**Cell-surface proteome of human monocyte-derived macrophages polarised with interleukin-4 versus M-CSF-only macrophages**

Blood CD14+ monocytes from healthy donors were differentiated into macrophages over seven days with M-CSF. One set also received interleukin-4, which produces the alternatively activated M2a state associated with tissue repair and allergic inflammation. Controls had M-CSF alone. Surface proteins were biotinylated on intact cells, pulled down with streptavidin and quantified with isobaric tags.

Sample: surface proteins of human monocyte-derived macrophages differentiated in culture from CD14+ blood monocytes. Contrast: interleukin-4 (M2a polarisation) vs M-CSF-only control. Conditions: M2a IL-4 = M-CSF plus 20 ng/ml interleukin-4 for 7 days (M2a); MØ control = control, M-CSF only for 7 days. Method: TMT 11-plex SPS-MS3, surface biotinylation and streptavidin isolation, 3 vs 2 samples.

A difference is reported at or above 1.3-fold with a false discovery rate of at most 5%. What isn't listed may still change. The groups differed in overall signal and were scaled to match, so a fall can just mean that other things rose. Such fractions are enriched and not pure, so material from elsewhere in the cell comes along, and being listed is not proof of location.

Of 1424 proteins compared, 99 were higher and 122 lower in “M2a IL-4” than in “MØ control”.

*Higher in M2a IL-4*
B7Z451 (cDNA FLJ56371, highly similar to Arachidonate 15-lipoxygenase)  120-fold, 3/3 agree, q=2e-06
MAOA (Amine oxidase [flavin-containing] A) [P21397]  37-fold, 3/3 agree, q=7e-06
PTGS1 (Prostaglandin G/H synthase 1) [P23219]  23-fold, 3/3 agree, q=7e-06
B2R907 (cDNA, FLJ94149, highly similar to Homo sapiens CD209 antigen (CD209), mRNA)  20-fold, 3/3 agree, q=2e-05
EVL (Ena/VASP-like protein) [Q9UI08]  17-fold, 3/3 agree, q=0.001
TGM2 (Protein-glutamine gamma-glutamyltransferase 2) [P21980]  12-fold, 3/3 agree, q=7e-06
YME1L1 (ATP-dependent zinc metalloprotease YME1L1) [Q96TA2]  11-fold, 3/3 agree, q=0.0005
HSD11B1 (11-beta-hydroxysteroid dehydrogenase 1) [P28845]  11-fold, 3/3 agree, q=0.001
SLC27A3 (Solute carrier family 27 (Fatty acid transporter), member 3, isoform CRA_d) [X6R3N0]  7.9-fold, 3/3 agree, q=0.002
AQP9 (AQP9 protein) [Q6FGT0]  7.5-fold, 3/3 agree, q=0.0005
GPAT3 (Glycerol-3-phosphate acyltransferase 3) [Q53EU6]  6.6-fold, 3/3 agree, q=0.006
SEC24B (Protein transport protein Sec24B) [O95487]  6.6-fold, 3/3 agree, q=0.005
H6PD (GDH/6PGL endoplasmic bifunctional protein) [O95479]  6.5-fold, 3/3 agree, q=0.001
CTSC (Dipeptidyl peptidase 1) [P53634]  5.2-fold, 3/3 agree, q=0.0005
ANXA11 (Annexin A11) [P50995]  5.1-fold, 3/3 agree, q=0.001
MREG (Melanoregulin) [Q8N565]  5-fold, 3/3 agree, q=0.004
APOL2 (Apolipoprotein L2) [J3KQL8]  4.8-fold, 3/3 agree, q=0.002
LARS2 (Leucine--tRNA ligase, mitochondrial) [Q15031]  4.7-fold, 3/3 agree, q=0.05
RHOF (Rho-related GTP-binding protein RhoF) [Q9HBH0]  4-fold, 3/3 agree, q=0.04
MAN2A1 (Alpha-mannosidase 2) [Q16706]  3.8-fold, 3/3 agree, q=0.01
A8K2H6 (Lipase)  3.7-fold, 3/3 agree, q=0.006
B2R6P3 (cDNA, FLJ93047, highly similar to Homo sapiens matrix metallopeptidase 14 (membrane-inserted) (MMP14), mRNA)  3.5-fold, 3/3 agree, q=0.003
NDUFAF1 (Complex I intermediate-associated protein 30, mitochondrial) [Q9Y375]  3.4-fold, 3/3 agree, q=0.01
B2R995 (Malic enzyme)  3.2-fold, 3/3 agree, q=0.01
ANXA4 (Annexin A4) [P09525]  3.2-fold, 3/3 agree, q=0.01
PFKP (ATP-dependent 6-phosphofructokinase, platelet type) [Q01813]  3.1-fold, 3/3 agree, q=0.003
ALDH5A1 (Succinate-semialdehyde dehydrogenase) [X5D299]  3.1-fold, 3/3 agree, q=0.01
MAN1A1 (Mannosyl-oligosaccharide 1,2-alpha-mannosidase IA) [P33908]  3.1-fold, 3/3 agree, q=0.04
A8K132 (cDNA FLJ75476, highly similar to Homo sapiens glutaminase (GLS), mRNA)  3-fold, 3/3 agree, q=0.008
A0A384NL00 (Glucose-6-phosphate 1-dehydrogenase)  3-fold, 3/3 agree, q=0.002
HADHB (Trifunctional enzyme subunit beta, mitochondrial) [P55084]  2.9-fold, 3/3 agree, q=0.006
ANXA5 (Annexin A5) [P08758]  2.9-fold, 3/3 agree, q=0.03
ERMP1 (Endoplasmic reticulum metallopeptidase 1) [Q7Z2K6]  2.9-fold, 3/3 agree, q=0.01
HADHA (Trifunctional enzyme subunit alpha, mitochondrial) [H0YFD6]  2.8-fold, 3/3 agree, q=0.006
GSTK1 (Glutathione S-transferase kappa 1) [Q9Y2Q3]  2.8-fold, 3/3 agree, q=0.02
ELAVL1 (ELAV-like protein 1) [Q15717]  2.8-fold, 3/3 agree, q=0.03
CD74-ROS1_C6 (Tyrosine-protein kinase receptor) [M1VPF6]  2.7-fold, 3/3 agree, q=0.008
MDH1 (Malate dehydrogenase, cytoplasmic) [P40925]  2.7-fold, 3/3 agree, q=0.01
COG2 (Conserved oligomeric Golgi complex subunit 2) [B7Z2Y2]  2.7-fold, 3/3 agree, q=0.01
RBM14 (RNA binding motif protein 14 isoform 1) [A0A0S2Z4Z0]  2.7-fold, 3/3 agree, q=0.01
RANBP5 (RAN binding protein 5, isoform CRA_d) [A0A024RDY0]  2.6-fold, 3/3 agree, q=0.006
RPSA (40S ribosomal protein SA) [A0A0C4DG17]  2.6-fold, 3/3 agree, q=0.03
CAT (Catalase) [P04040]  2.6-fold, 3/3 agree, q=0.01
A8KAQ3 (Sortilin)  2.5-fold, 3/3 agree, q=0.01
SPN (Leukosialin) [P16150]  2.5-fold, 3/3 agree, q=0.01
PPT1 (Palmitoyl-protein thioesterase 1) [A0A286YFF7]  2.5-fold, 3/3 agree, q=0.03
CD83 (CD83 antigen) [Q01151]  2.5-fold, 3/3 agree, q=0.01
PRDM1 (PR domain zinc finger protein 1) [A0A3B3IU23]  2.4-fold, 3/3 agree, q=0.006
HMOX2 (Heme oxygenase 2) [A0A087WT44]  2.4-fold, 3/3 agree, q=0.02
AIFM2 (Ferroptosis suppressor protein 1) [Q9BRQ8]  2.4-fold, 3/3 agree, q=0.04
FAR2 (Fatty acyl-CoA reductase 2) [Q96K12]  2.4-fold, 3/3 agree, q=0.007
EMB (Embigin) [Q6PCB8]  2.4-fold, 3/3 agree, q=0.03
B2RB23 (cDNA, FLJ95265, highly similar to Homo sapiens acetyl-Coenzyme A acyltransferase 2 (mitochondrial 3-oxoacyl-Coenzyme A thiolase) (ACAA2), nuclear gene encoding mitochondrial protein, mRNA)  2.4-fold, 3/3 agree, q=0.01
CD276 (CD276 antigen) [Q5ZPR3]  2.4-fold, 3/3 agree, q=0.01
METTL7A (Methyltransferase-like protein 7A) [H0YI09]  2.3-fold, 3/3 agree, q=0.04
PITRM1 (Presequence protease, mitochondrial) [Q5JRX3]  2.3-fold, 3/3 agree, q=0.007
TRABD (TraB domain-containing protein) [J3KPT4]  2.3-fold, 3/3 agree, q=0.01
PLCH1 (1-phosphatidylinositol 4,5-bisphosphate phosphodiesterase eta-1) [Q4KWH8]  2.3-fold, 3/3 agree, q=0.02
RAP1A (Ras-related protein Rap-1A) [P62834]  2.3-fold, 3/3 agree, q=0.009
SPINT1 (Kunitz-type protease inhibitor 1) [O43278]  2.2-fold, 3/3 agree, q=0.03
PICALM (Phosphatidylinositol binding clathrin assembly protein, isoform CRA_i) [A0A024R5P1]  2.2-fold, 3/3 agree, q=0.008
A0A384MDR8 (Pyruvate dehydrogenase E1 component subunit beta)  2.2-fold, 3/3 agree, q=0.02
SLC26A11 (Sodium-independent sulfate anion transporter) [Q86WA9]  2.2-fold, 3/3 agree, q=0.01
REEP5 (Receptor expression-enhancing protein 5) [Q00765]  2.2-fold, 3/3 agree, q=0.02
BORCS5 (BLOC-1-related complex subunit 5) [Q969J3]  2.2-fold, 3/3 agree, q=0.04
SLC25A29 (Mitochondrial basic amino acids transporter) [Q8N8R3]  2.1-fold, 3/3 agree, q=0.01
PRKCA (Protein kinase C alpha type) [P17252]  2.1-fold, 3/3 agree, q=0.05
HEXB (Beta-hexosaminidase subunit beta) [P07686]  2.1-fold, 3/3 agree, q=0.01
PDCD6 (Programmed cell death protein 6) [O75340]  2.1-fold, 3/3 agree, q=0.04
RACK1 (Small ribosomal subunit protein RACK1) [P63244]  2.1-fold, 3/3 agree, q=0.05
TPP1 (Tripeptidyl peptidase I, isoform CRA_a) [D3DQU2]  2.1-fold, 3/3 agree, q=0.02
MRC1 (Macrophage mannose receptor 1) [P22897]  2.1-fold, 3/3 agree, q=0.02
AIFM1 (Apoptosis-inducing factor 1, mitochondrial) [O95831]  2.1-fold, 3/3 agree, q=0.04
SCIMP (SLP adapter and CSK-interacting membrane protein) [Q6UWF3]  2.1-fold, 3/3 agree, q=0.03
SLC25A20 (Mitochondrial carnitine/acylcarnitine carrier protein) [O43772]  2.1-fold, 3/3 agree, q=0.02
HPCAL1 (HPCAL1 protein) [Q6FGY1]  2.1-fold, 3/3 agree, q=0.01
GSN (Gelsolin) [P06396]  2.1-fold, 3/3 agree, q=0.03
DECR1 (2,4-dienoyl-CoA reductase [(3E)-enoyl-CoA-producing], mitochondrial) [Q16698]  2-fold, 3/3 agree, q=0.03
hCG_2005638 (RNA helicase) [A0A024RCM3]  2-fold, 3/3 agree, q=0.05
EWSR1 (RNA-binding protein EWS) [Q01844]  2-fold, 3/3 agree, q=0.04
HIBADH (3-hydroxyisobutyrate dehydrogenase, mitochondrial) [P31937]  2-fold, 3/3 agree, q=0.05
OXA1L (Oxidase (Cytochrome c) assembly 1-like) [Q2M1J6]  2-fold, 3/3 agree, q=0.03
TARS2 (Threonine--tRNA ligase, mitochondrial) [Q9BW92]  2-fold, 3/3 agree, q=0.04
TIMM44 (Mitochondrial import inner membrane translocase subunit TIM44) [O43615]  2-fold, 3/3 agree, q=0.04
NCEH1 (Arylacetamide deacetylase-like 1) [A0A0R4J2G3]  1.9-fold, 3/3 agree, q=0.03
SPG21 (Maspardin) [Q9NZD8]  1.9-fold, 3/3 agree, q=0.05
HNRNPUL2 (Heterogeneous nuclear ribonucleoprotein U-like protein 2) [Q1KMD3]  1.9-fold, 3/3 agree, q=0.03
NDUFA4 (Cytochrome c oxidase subunit NDUFA4) [O00483]  1.9-fold, 3/3 agree, q=0.03
TOMM40 (Mitochondrial import receptor subunit TOM40 homolog) [O96008]  1.9-fold, 3/3 agree, q=0.02
TRPV2 (Transient receptor potential cation channel subfamily V member 2) [Q9Y5S1]  1.9-fold, 3/3 agree, q=0.05
PTGES2 (Prostaglandin E synthase 2) [Q9H7Z7]  1.8-fold, 3/3 agree, q=0.02
SERPINH1 (Serpin H1) [P50454]  1.8-fold, 3/3 agree, q=0.02
COX4I1 (Cytochrome c oxidase subunit 4 isoform 1, mitochondrial) [P13073]  1.8-fold, 3/3 agree, q=0.04
ERO1A (ERO1-like protein alpha) [Q96HE7]  1.7-fold, 3/3 agree, q=0.04
B2RE74 (cDNA, FLJ94876, highly similar to Homo sapiens fructose-1,6-bisphosphatase 1 (FBP1), mRNA)  1.7-fold, 3/3 agree, q=0.03
FAM162A (Protein FAM162A) [Q96A26]  1.7-fold, 3/3 agree, q=0.05
ADPGK (ADP-dependent glucokinase) [Q9BRR6]  1.7-fold, 3/3 agree, q=0.04
B4DN31 (Chitinase domain-containing protein 1)  1.7-fold, 3/3 agree, q=0.05
PPA2 (Inorganic pyrophosphatase 2, mitochondrial) [Q9H2U2]  1.7-fold, 3/3 agree, q=0.04

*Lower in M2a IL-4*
B2R888 (Monocyte differentiation antigen CD14)  28-fold, 3/3 agree, q=4e-06
FCGR3A (Low affinity immunoglobulin gamma Fc region receptor III-A) [M9MML0]  8.4-fold, 3/3 agree, q=0.02
FCGR2A (Low affinity immunoglobulin gamma Fc region receptor II-a) [P12318]  7.1-fold, 3/3 agree, q=0.002
CD163 (Scavenger receptor cysteine-rich type 1 protein M130) [Q86VB7]  6.7-fold, 3/3 agree, q=0.0005
FCGR1A (High affinity immunoglobulin gamma Fc receptor I) [P12314]  5.4-fold, 3/3 agree, q=0.003
DFNA5 (Deafness, autosomal dominant 5, isoform CRA_a) [A0A024RA58]  4.9-fold, 3/3 agree, q=0.04
SNTB1 (Beta-1-syntrophin) [Q13884]  4.9-fold, 3/3 agree, q=0.03
PLXNC1 (Plexin-C1) [O60486]  4.9-fold, 3/3 agree, q=0.0007
MARCKS (Myristoylated alanine-rich C-kinase substrate) [P29966]  4.9-fold, 3/3 agree, q=0.01
NCF1B (Putative neutrophil cytosol factor 1B) [A6NI72]  4.6-fold, 3/3 agree, q=0.004
CYBB (NADPH oxidase 2) [P04839]  4.3-fold, 3/3 agree, q=0.002
TNS3 (Tensin-3) [Q68CZ2]  4.3-fold, 3/3 agree, q=0.003
ALOX5 (Polyunsaturated fatty acid 5-lipoxygenase) [P09917]  4.3-fold, 3/3 agree, q=0.001
FCHO2 (F-BAR domain only protein 2) [Q0JRZ9]  4.1-fold, 3/3 agree, q=0.01
SIGLEC1 (Sialoadhesin) [Q9BZZ2]  4.1-fold, 3/3 agree, q=0.01
PNKD (Paroxysmal nonkinesiogenic dyskinesia, isoform CRA_a) [A0A024R415]  4.1-fold, 3/3 agree, q=0.02
ENTPD1 (Ectonucleoside triphosphate diphosphohydrolase 1) [P49961]  4.1-fold, 3/3 agree, q=0.0009
GOLPH3 (Golgi phosphoprotein 3) [Q9H4A6]  4-fold, 3/3 agree, q=0.005
GRAMD4 (GRAM domain-containing protein 4) [Q6IC98]  3.7-fold, 3/3 agree, q=0.006
B3KWR9 (Toll-like receptor)  3.7-fold, 3/3 agree, q=0.001
LRRC25 (Leucine-rich repeat-containing protein 25) [Q8N386]  3.6-fold, 3/3 agree, q=0.01
FCER1G (High affinity immunoglobulin epsilon receptor subunit gamma) [P30273]  3.6-fold, 3/3 agree, q=0.003
GIMAP1-GIMAP5 (GIMAP1-GIMAP5 readthrough) [A0A087WTJ2]  3.5-fold, 3/3 agree, q=0.002
LAIR1 (Leukocyte-associated immunoglobulin-like receptor 1) [A0A0G2JLV7]  3.5-fold, 3/3 agree, q=0.004
STOM (Stomatin, isoform CRA_a) [A0A024R882]  3.5-fold, 3/3 agree, q=0.01
C5AR1 (C5a anaphylatoxin chemotactic receptor 1) [P21730]  3.5-fold, 3/3 agree, q=0.02
CYBA (Cytochrome b-245 light chain) [P13498]  3.5-fold, 3/3 agree, q=0.03
PRDX1 (Peroxiredoxin-1) [Q06830]  3.5-fold, 3/3 agree, q=0.005
AIF1 (Allograft inflammatory factor 1) [Q5STX8]  3.3-fold, 2/2 agree, q=0.03
A0A384MR27 (Galectin)  3.3-fold, 3/3 agree, q=0.005
ICAM1 (Intercellular adhesion molecule 1) [P05362]  3.3-fold, 3/3 agree, q=0.007
A0A384N6G7 (Epididymis secretory sperm binding protein)  3.3-fold, 3/3 agree, q=0.001
MBNL1 (Muscleblind-like protein 1) [A0A0A0MQX8]  3.1-fold, 3/3 agree, q=0.03
MGRN1 (E3 ubiquitin-protein ligase MGRN1) [K7EPJ5]  3.1-fold, 3/3 agree, q=0.02
B4DQD2 (cDNA FLJ52935, highly similar to CMRF35-like-molecule 1)  3-fold, 3/3 agree, q=0.01
B3KY04 (cDNA FLJ46506 fis, clone THYMU3030752, highly similar to BTB/POZ domain-containing protein KCTD12)  3-fold, 3/3 agree, q=0.02
PLXND1 (Plexin-D1) [Q9Y4D7]  2.9-fold, 3/3 agree, q=0.006
ARCN1 (Coatomer subunit delta) [B0YIW6]  2.9-fold, 3/3 agree, q=0.009
A0A384N5Z8 (Epididymis secretory sperm binding protein)  2.9-fold, 3/3 agree, q=0.03
STEAP3 (Metalloreductase STEAP3) [Q658P3]  2.9-fold, 3/3 agree, q=0.02
DOCK4 (DOCK4) [A0A2X0SFR8]  2.9-fold, 3/3 agree, q=0.02
TUBA4A (Tubulin alpha-4A chain) [P68366]  2.9-fold, 3/3 agree, q=0.003
CD4 (T-cell surface glycoprotein CD4) [A0A4Y5UGE4]  2.8-fold, 3/3 agree, q=0.04
P2RX4 (P2X purinoceptor 4) [Q99571]  2.8-fold, 3/3 agree, q=0.009
SCARB2 (Lysosome membrane protein 2) [A0A1W2PRS1]  2.8-fold, 3/3 agree, q=0.01
SEMA4A (Semaphorin-4A) [Q9H3S1]  2.8-fold, 3/3 agree, q=0.03
SOD2 (Superoxide dismutase [Mn], mitochondrial) [P04179]  2.7-fold, 3/3 agree, q=0.01
RHBDF2 (Inactive rhomboid protein 2) [Q6PJF5]  2.7-fold, 3/3 agree, q=0.02
SCARB1 (Scavenger receptor class B, member 1, isoform CRA_b) [A0A024RBS4]  2.7-fold, 3/3 agree, q=0.006
WBP2 (WW domain binding protein 2, isoform CRA_a) [A0A024R8L1]  2.7-fold, 3/3 agree, q=0.01
SLCO2B1 (Solute carrier organic anion transporter family member 2B1) [O94956]  2.6-fold, 3/3 agree, q=0.03
ICOSLG (ICOS ligand) [K4DIA0]  2.6-fold, 3/3 agree, q=0.01
RNF213 (E3 ubiquitin-protein ligase RNF213) [A0A0A0MTC1]  2.6-fold, 3/3 agree, q=0.009
SLC44A1 (Choline transporter-like protein 1) [Q8WWI5]  2.6-fold, 3/3 agree, q=0.009
ACP2 (Lysosomal acid phosphatase) [A0A5F9ZHR7]  2.6-fold, 3/3 agree, q=0.008
TUBB (Tubulin beta chain) [P07437]  2.6-fold, 3/3 agree, q=0.009
TPD52L2 (Tumor protein D54) [A0A087WYR3]  2.5-fold, 3/3 agree, q=0.008
MPZL1 (Myelin protein zero-like 1, isoform CRA_b) [A8K5D4]  2.5-fold, 3/3 agree, q=0.007
SLC1A3 (Excitatory amino acid transporter 1) [P43003]  2.5-fold, 3/3 agree, q=0.009
TUBA1C (Tubulin alpha chain) [F5H5D3]  2.5-fold, 3/3 agree, q=0.01
ADAM17 (Disintegrin and metalloproteinase domain-containing protein 17) [P78536]  2.4-fold, 3/3 agree, q=0.01
PLXNA1 (Plexin-A1) [Q9UIW2]  2.4-fold, 3/3 agree, q=0.03
hCG_39762 (HCG39762, isoform CRA_c) [A0A024R4Y2]  2.4-fold, 3/3 agree, q=0.03
CSF2RA (Granulocyte-macrophage colony-stimulating factor receptor subunit alpha) [P15509]  2.4-fold, 3/3 agree, q=0.04
RPS11 (Small ribosomal subunit protein uS17) [P62280]  2.4-fold, 3/3 agree, q=0.05
PLA2G7 (Platelet-activating factor acetylhydrolase) [A0A024RD39]  2.3-fold, 3/3 agree, q=0.006
Q0PNF2 (Stabilin-1)  2.3-fold, 3/3 agree, q=0.006
BST1 (ADP-ribosyl cyclase/cyclic ADP-ribose hydrolase 2) [A6NC48]  2.3-fold, 3/3 agree, q=0.01
ATP1B3 (Sodium/potassium-transporting ATPase subunit beta-3) [P54709]  2.3-fold, 3/3 agree, q=0.01
STING (Stimulator of interferon protein) [A0A2R3XZB7]  2.3-fold, 3/3 agree, q=0.05
PTPRC (Receptor-type tyrosine-protein phosphatase C) [P08575]  2.3-fold, 3/3 agree, q=0.04
SLC2A9 (Solute carrier family 2, facilitated glucose transporter member 9) [Q9NRM0]  2.2-fold, 3/3 agree, q=0.05
A0A384MTQ5 (Terpene cyclase/mutase family member)  2.2-fold, 3/3 agree, q=0.01
ITGB5 (Integrin beta-5) [P18084]  2.2-fold, 3/3 agree, q=0.03
TUBB4B (Tubulin beta-4B chain) [P68371]  2.2-fold, 3/3 agree, q=0.02
SLC7A5 (Large neutral amino acids transporter small subunit 1) [Q01650]  2.2-fold, 3/3 agree, q=0.03
RNH1 (Ribonuclease inhibitor) [P13489]  2.1-fold, 3/3 agree, q=0.01
B2R880 (cDNA, FLJ93778, highly similar to Homo sapiens CD38 antigen (p45) (CD38), mRNA)  2.1-fold, 3/3 agree, q=0.04
SMS (Spermine synthase) [P52788]  2.1-fold, 3/3 agree, q=0.02
LYPLA2 (Lysophospholipase II, isoform CRA_f) [A0A140VJC9]  2.1-fold, 3/3 agree, q=0.05
B4DKQ5 (cDNA FLJ54710, highly similar to Target of Myb protein 1)  2.1-fold, 3/3 agree, q=0.02
RAB20 (Ras-related protein Rab-20) [Q9NX57]  2.1-fold, 3/3 agree, q=0.05
FUCA1 (Tissue alpha-L-fucosidase) [P04066]  2.1-fold, 3/3 agree, q=0.03
SLC3A2 (Amino acid transporter heavy chain SLC3A2) [P08195]  2.1-fold, 3/3 agree, q=0.02
IFI16 (Interferon, gamma-inducible protein 16, isoform CRA_a) [D3DUZ3]  2.1-fold, 3/3 agree, q=0.03
EPB41L3 (Band 4.1-like protein 3) [A0A0A0MRA8]  2.1-fold, 3/3 agree, q=0.03
MGLL (Monoglyceride lipase) [A0A0C4DFN3]  2-fold, 3/3 agree, q=0.03
CD9 (Tetraspanin) [G8JLH6]  2-fold, 3/3 agree, q=0.04
CD84 (SLAM family member 5) [Q9UIB8]  2-fold, 3/3 agree, q=0.03
XPO1 (Exportin-1) [O14980]  2-fold, 3/3 agree, q=0.03
B3KR50 (cDNA FLJ33691 fis, clone BRAWH2002976, highly similar to GROWTH FACTOR RECEPTOR-BOUND PROTEIN 2)  2-fold, 3/3 agree, q=0.01
CD99L2 (CD99 antigen-like 2, isoform CRA_d) [A0A024RC16]  2-fold, 3/3 agree, q=0.04
Q7Z528 (Integral membrane protein 2)  2-fold, 3/3 agree, q=0.02
VAC14 (Protein VAC14 homolog) [Q08AM6]  2-fold, 3/3 agree, q=0.02
ARHGEF2 (Rho guanine nucleotide exchange factor 2) [A0A5F9ZI21]  1.9-fold, 3/3 agree, q=0.05
B4E3D4 (cDNA FLJ56293, highly similar to Transmembrane glycoprotein NMB)  1.9-fold, 3/3 agree, q=0.04
LILRA6 (Leukocyte immunoglobulin-like receptor subfamily A member 6) [A0A0G2JPR9]  1.9-fold, 3/3 agree, q=0.05
PRNP (Major prion protein) [O75942]  1.9-fold, 3/3 agree, q=0.04
CALM2 (Calmodulin-2) [E7EMB3]  1.9-fold, 3/3 agree, q=0.04
RAB13 (RAB13 protein) [Q504R6]  1.9-fold, 3/3 agree, q=0.03
PLEKHO2 (Pleckstrin homology domain-containing family O member 2) [Q8TD55]  1.9-fold, 3/3 agree, q=0.03
TPM3 (Tropomyosin 3 isoform 1) [A0A0S2Z4G4]  1.9-fold, 3/3 agree, q=0.03
H1-2 (Histone H1.2) [P16403]  1.9-fold, 3/3 agree, q=0.04
S100A4 (Protein S100-A4) [P26447]  1.9-fold, 3/3 agree, q=0.04
NCF2 (Neutrophil cytosolic factor 2 (65kDa, chronic granulomatous disease, autosomal 2), isoform CRA_a) [A0A024R936]  1.8-fold, 3/3 agree, q=0.04
PBEF1 (Nicotinamide phosphoribosyltransferase) [A0A024R718]  1.8-fold, 3/3 agree, q=0.04
S100A8 (Protein S100-A8) [P05109]  1.8-fold, 3/3 agree, q=0.03
LYN (Tyrosine-protein kinase) [Q6NUK7]  1.8-fold, 3/3 agree, q=0.03
B4DRL5 (cDNA FLJ60834, highly similar to Engulfment and cell motility protein 2 (CED-12 homolog A))  1.8-fold, 3/3 agree, q=0.05
DPYSL2 (Dihydropyrimidinase-related protein 2) [A0A1C7CYX9]  1.8-fold, 3/3 agree, q=0.03
MPP1 (55 kDa erythrocyte membrane protein) [Q00013]  1.7-fold, 3/3 agree, q=0.03
FMNL1 (Formin-like protein 1) [O95466]  1.7-fold, 3/3 agree, q=0.05
HEL2 (Epididymis luminal protein 2) [V9HW98]  1.7-fold, 3/3 agree, q=0.04
PCBP1 (Poly(rC)-binding protein 1) [Q15365]  1.7-fold, 3/3 agree, q=0.05
RENBP (N-acylglucosamine 2-epimerase) [P51606]  1.7-fold, 3/3 agree, q=0.04
DKFZp667O1614 (Solute carrier family 25 (Mitochondrial deoxynucleotide carrier), member 19, isoform CRA_a) [Q5JPC1]  1.7-fold, 3/3 agree, q=0.04
HEBP1 (Heme-binding protein 1) [A0A3B3IRV5]  1.7-fold, 3/3 agree, q=0.05
NPEPPS (Puromycin-sensitive aminopeptidase) [P55786]  1.7-fold, 3/3 agree, q=0.05
S100A9 (Protein S100-A9) [P06702]  1.7-fold, 3/3 agree, q=0.05
RNF13 (E3 ubiquitin-protein ligase RNF13) [O43567]  1.7-fold, 3/3 agree, q=0.04
A8K8U1 (cDNA FLJ77762, highly similar to Homo sapiens cullin-associated and neddylation-dissociated 1 (CAND1), mRNA)  1.6-fold, 3/3 agree, q=0.04
MICAL1 ([F-actin]-monooxygenase MICAL1) [Q8TDZ2]  1.6-fold, 3/3 agree, q=0.05

Interleukin-4 hallmarks are among the strongest increases, including 15-lipoxygenase, monoamine oxidase A, transglutaminase 2, DC-SIGN (CD209) and HSD11B1. CD14, the Fc gamma receptors FCGR1A, FCGR2A and FCGR3A, CD163 and sialoadhesin drop, as do NADPH oxidase components (CYBB, CYBA, NCF1B). Streptavidin capture is not purely surface-specific, so intracellular enzymes in the list probably track whole-cell abundance.